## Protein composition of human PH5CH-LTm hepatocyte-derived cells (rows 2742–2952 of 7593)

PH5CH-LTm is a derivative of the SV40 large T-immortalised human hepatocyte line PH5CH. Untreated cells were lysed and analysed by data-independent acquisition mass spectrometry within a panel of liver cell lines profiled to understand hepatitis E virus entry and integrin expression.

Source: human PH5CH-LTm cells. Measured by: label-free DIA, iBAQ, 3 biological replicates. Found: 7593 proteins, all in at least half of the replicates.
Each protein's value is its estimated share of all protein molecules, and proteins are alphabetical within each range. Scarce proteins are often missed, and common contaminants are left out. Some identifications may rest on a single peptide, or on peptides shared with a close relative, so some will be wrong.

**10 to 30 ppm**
  AAAS (Aladin)
  ABCD3 (ATP-binding cassette sub-family D member 3)
  ACOT8 (Acyl-coenzyme A thioesterase 8)
  AFDN (Afadin)
  AHCTF1 (Protein ELYS)
  ALDH4A1 (Delta-1-pyrroline-5-carboxylate dehydrogenase, mitochondrial)
  ALG5 (Dolichyl-phosphate beta-glucosyltransferase)
  ANAPC7 (Anaphase-promoting complex subunit 7)
  ANKHD1 (Ankyrin repeat and KH domain-containing protein 1)
  AQR (RNA helicase aquarius)
  ARFIP2 (Arfaptin-2)
  ARG2 (Arginase-2, mitochondrial)
  ARHGEF18 (Rho guanine nucleotide exchange factor 18)
  ARHGEF2 (Rho guanine nucleotide exchange factor 2)
  ATG16L1 (Autophagy-related protein 16-1)
  ATL2 (Atlastin-2)
  ATP6AP1 (V-type proton ATPase subunit S1)
  AURKB (Aurora kinase B)
  BABAM2 (BRISC and BRCA1-A complex member 2)
  BCAM (Basal cell adhesion molecule)
  BCL10 (B-cell lymphoma/leukemia 10)
  BDH2 (Dehydrogenase/reductase SDR family member 6)
  BICD2 (Protein bicaudal D homolog 2)
  BUB1B (Mitotic checkpoint serine/threonine-protein kinase BUB1 beta)
  CAT (Catalase)
  CC2D1B (Coiled-coil and C2 domain-containing protein 1B)
  CCDC9B (Coiled-coil domain-containing protein 9B)
  CDA (Cytidine deaminase)
  CDC27 (Cell division cycle protein 27 homolog)
  CDK9 (Cyclin-dependent kinase 9)
  CEBPE (CCAAT/enhancer-binding protein epsilon)
  CENPB (Major centromere autoantigen B)
  CKS2 (Cyclin-dependent kinases regulatory subunit 2)
  CMTR1 (Cap-specific mRNA (nucleoside-2'-O-)-methyltransferase 1)
  CNOT9 (CCR4-NOT transcription complex subunit 9)
  COMMD2 (COMM domain-containing protein 2)
  COMMD9 (COMM domain-containing protein 9)
  COPRS (Coordinator of PRMT5 and differentiation stimulator)
  CPSF1 (Cleavage and polyadenylation specificity factor subunit 1)
  CRAT (Carnitine O-acetyltransferase)
  CRNKL1 (Crooked neck-like protein 1)
  CSNK1D (Casein kinase I isoform delta)
  CTBP1 (C-terminal-binding protein 1)
  CWC27 (Spliceosome-associated protein CWC27 homolog)
  DCTD (Deoxycytidylate deaminase)
  DERA (Deoxyribose-phosphate aldolase)
  DHX36 (ATP-dependent DNA/RNA helicase DHX36)
  DMAP1 (DNA methyltransferase 1-associated protein 1)
  ECE1 (Endothelin-converting enzyme 1)
  EEA1 (Early endosome antigen 1)
  EIF2B4 (Translation initiation factor eIF2B subunit delta)
  EIF2S3B (Eukaryotic translation initiation factor 2 subunit 3B)
  ERGIC3 (Endoplasmic reticulum-Golgi intermediate compartment protein 3)
  FOXC2 (Forkhead box protein C2)
  FTL (Ferritin light chain)
  GAMT (Guanidinoacetate N-methyltransferase)
  GGPS1 (Geranylgeranyl pyrophosphate synthase)
  GNE (Bifunctional UDP-N-acetylglucosamine 2-epimerase/N-acetylmannosamine kinase)
  GNL2 (Nucleolar GTP-binding protein 2)
  GPN1 (GPN-loop GTPase 1)
  GTF3C5 (General transcription factor 3C polypeptide 5)
  GUK1 (Guanylate kinase)
  HBS1L (HBS1-like protein)
  HDAC2 (Histone deacetylase 2)
  HIBCH (3-hydroxyisobutyryl-CoA hydrolase, mitochondrial)
  HLA-C (HLA class I histocompatibility antigen, C alpha chain)
  HMGN4 (High mobility group nucleosome-binding domain-containing protein 4)
  HPF1 (Histone PARylation factor 1)
  HRAS (GTPase HRas)
  HS2ST1 (Heparan sulfate 2-O-sulfotransferase 1)
  HSP90AB2P (Putative heat shock protein HSP 90-beta 2)
  HSPA13 (Heat shock 70 kDa protein 13)
  IBA57 (Iron-sulfur cluster assembly factor IBA57, mitochondrial)
  IGF2 (Insulin-like growth factor 2)
  IGFBP2 (Insulin-like growth factor-binding protein 2)
  IKBKG (NF-kappa-B essential modulator)
  INCENP (Inner centromere protein)
  KDM2A (Lysine-specific demethylase 2A)
  KEAP1 (Kelch-like ECH-associated protein 1)
  KNSTRN (Small kinetochore-associated protein)
  KYAT3 (Kynurenine--oxoglutarate transaminase 3)
  LANCL2 (LanC-like protein 2)
  LIG3 (DNA ligase 3)
  LZTFL1 (Leucine zipper transcription factor-like protein 1)
  MAP1S (Microtubule-associated protein 1S)
  MAPKAPK2 (MAP kinase-activated protein kinase 2)
  MAT1A (S-adenosylmethionine synthase isoform type-1)
  MCU (Calcium uniporter protein, mitochondrial)
  MED15 (Mediator of RNA polymerase II transcription subunit 15)
  MED20 (Mediator of RNA polymerase II transcription subunit 20)
  MEMO1 (Protein MEMO1)
  MEPCE (7SK snRNA methylphosphate capping enzyme)
  MGAT1 (Alpha-1,3-mannosyl-glycoprotein 2-beta-N-acetylglucosaminyltransferase)
  MMAB (Corrinoid adenosyltransferase MMAB)
  MMUT (Methylmalonyl-CoA mutase, mitochondrial)
  MOB4 (MOB-like protein phocein)
  MRPS10 (Small ribosomal subunit protein uS10m)
  MTERF3 (Transcription termination factor 3, mitochondrial)
  MTHFD2 (Bifunctional methylenetetrahydrofolate dehydrogenase/cyclohydrolase, mitochondrial)
  NDC1 (Nucleoporin NDC1)
  NDUFA11 (NADH dehydrogenase [ubiquinone] 1 alpha subcomplex subunit 11)
  NDUFB5 (NADH dehydrogenase [ubiquinone] 1 beta subcomplex subunit 5, mitochondrial)
  NDUFS2 (NADH dehydrogenase [ubiquinone] iron-sulfur protein 2, mitochondrial)
  NEDD4L (E3 ubiquitin-protein ligase NEDD4-like)
  NME3 (Nucleoside diphosphate kinase 3)
  NOC3L (Nucleolar complex protein 3 homolog)
  NOL6 (Nucleolar protein 6)
  NOP14 (Nucleolar protein 14)
  NR3C1 (Glucocorticoid receptor)
  NRBP1 (Nuclear receptor-binding protein)
  NUBP2 (Cytosolic Fe-S cluster assembly factor NUBP2)
  NUDT4 (Diphosphoinositol polyphosphate phosphohydrolase 2)
  NUP62 (Nuclear pore glycoprotein p62)
  NUP85 (Nuclear pore complex protein Nup85)
  NVL (Nuclear valosin-containing protein-like)
  OSBPL9 (Oxysterol-binding protein-related protein 9)
  OTUD6B (Deubiquitinase OTUD6B)
  P3H2 (Prolyl 3-hydroxylase 2)
  PAK1IP1 (p21-activated protein kinase-interacting protein 1)
  PDHX (Pyruvate dehydrogenase protein X component, mitochondrial)
  PDS5B (Sister chromatid cohesion protein PDS5 homolog B)
  PEX14 (Peroxisomal membrane protein PEX14)
  PIH1D1 (PIH1 domain-containing protein 1)
  PLBD2 (Putative phospholipase B-like 2)
  PMM1 (Phosphomannomutase 1)
  POLR1G (DNA-directed RNA polymerase I subunit RPA34)
  POLR3K (DNA-directed RNA polymerase III subunit RPC10)
  PPM1A (Protein phosphatase 1A)
  PPM1B (Protein phosphatase 1B)
  PPM1F (Protein phosphatase 1F)
  PPP2R5C (Serine/threonine-protein phosphatase 2A 56 kDa regulatory subunit gamma isoform)
  PPP3R1 (Calcineurin subunit B type 1)
  PPP4R1 (Serine/threonine-protein phosphatase 4 regulatory subunit 1)
  PPP6R3 (Serine/threonine-protein phosphatase 6 regulatory subunit 3)
  PRIM1 (DNA primase small subunit)
  PRKAR1B (cAMP-dependent protein kinase type I-beta regulatory subunit)
  PRRC2A (Protein PRRC2A)
  PRXL2A (Peroxiredoxin-like 2A)
  PTBP3 (Polypyrimidine tract-binding protein 3)
  PTGFRN (Prostaglandin F2 receptor negative regulator)
  PTP4A1 (Protein tyrosine phosphatase type IVA 1)
  PVR (Poliovirus receptor)
  RAB12 (Ras-related protein Rab-12)
  RAB27A (Ras-related protein Rab-27A)
  RAB4A (Ras-related protein Rab-4A)
  RAB8B (Ras-related protein Rab-8B)
  RABAC1 (Prenylated Rab acceptor protein 1)
  RACGAP1 (Rac GTPase-activating protein 1)
  RBM15 (RNA-binding protein 15)
  RBM42 (RNA-binding protein 42)
  RCN2 (Reticulocalbin-2)
  RGPD8 (RANBP2-like and GRIP domain-containing protein 8)
  RNF2 (E3 ubiquitin-protein ligase RING2)
  RNF5 (E3 ubiquitin-protein ligase RNF5)
  RP2 (Protein XRP2)
  RPIA (Ribose-5-phosphate isomerase)
  RPP30 (Ribonuclease P protein subunit p30)
  RPS6KA5 (Ribosomal protein S6 kinase alpha-5)
  RRP36 (Ribosomal RNA processing protein 36 homolog)
  SEC24A (Protein transport protein Sec24A)
  SENP3 (Sentrin-specific protease 3)
  SHC1 (SHC-transforming protein 1)
  SHMT1 (Serine hydroxymethyltransferase, cytosolic)
  SKA3 (Spindle and kinetochore-associated protein 3)
  SLC25A12 (Electrogenic aspartate/glutamate antiporter SLC25A12, mitochondrial)
  SLC30A1 (Proton-coupled zinc antiporter SLC30A1)
  SLC39A14 (Metal cation symporter ZIP14)
  SLC4A1AP (Kanadaptin)
  SMAP2 (Stromal membrane-associated protein 2)
  SMARCA1 (SWI/SNF-related matrix-associated actin-dependent regulator of chromatin subfamily A member 1)
  SMARCA4 (SWI/SNF-related matrix-associated actin-dependent regulator of chromatin subfamily A member 4)
  SMARCC2 (SWI/SNF complex subunit SMARCC2)
  SMCHD1 (Structural maintenance of chromosomes flexible hinge domain-containing protein 1)
  SMIM20 (Small integral membrane protein 20)
  SP100 (Nuclear autoantigen Sp-100)
  SPIN1 (Spindlin-1)
  SRFBP1 (Serum response factor-binding protein 1)
  SRPK1 (SRSF protein kinase 1)
  SRPRA (Signal recognition particle receptor subunit alpha)
  STRN (Striatin)
  STXBP3 (Syntaxin-binding protein 3)
  SUGP1 (SURP and G-patch domain-containing protein 1)
  SUGP2 (SURP and G-patch domain-containing protein 2)
  SUN1 (SUN domain-containing protein 1)
  SURF6 (Surfeit locus protein 6)
  SYNGR1 (Synaptogyrin-1)
  TBXT (T-box transcription factor T)
  TELO2 (Telomere length regulation protein TEL2 homolog)
  TGFB1 (Transforming growth factor beta-1 proprotein)
  TM9SF2 (Transmembrane 9 superfamily member 2)
  TMEM106B (Transmembrane protein 106B)
  TMEM167A (Protein kish-A)
  TMEM263 (Transmembrane protein 263)
  TNPO3 (Transportin-3)
  TOX4 (TOX high mobility group box family member 4)
  TPMT (Thiopurine S-methyltransferase)
  TRIP12 (E3 ubiquitin-protein ligase TRIP12)
  TSC22D1 (TSC22 domain family protein 1)
  TTC9C (Tetratricopeptide repeat protein 9C)
  UBA3 (NEDD8-activating enzyme E1 catalytic subunit)
  UBAC2 (Ubiquitin-associated domain-containing protein 2)
  UNC119B (Protein unc-119 homolog B)
  VAV2 (Guanine nucleotide exchange factor VAV2)
  VPS25 (Vacuolar protein-sorting-associated protein 25)
  WDR74 (WD repeat-containing protein 74)
  WIPF2 (WAS/WASL-interacting protein family member 2)
  XRCC4 (DNA repair protein XRCC4)
  YIPF4 (Protein YIPF4)
  YME1L1 (ATP-dependent zinc metalloprotease YME1L1)
  YTHDF1 (YTH domain-containing family protein 1)
  ZNF622 (Cytoplasmic 60S subunit biogenesis factor ZNF622)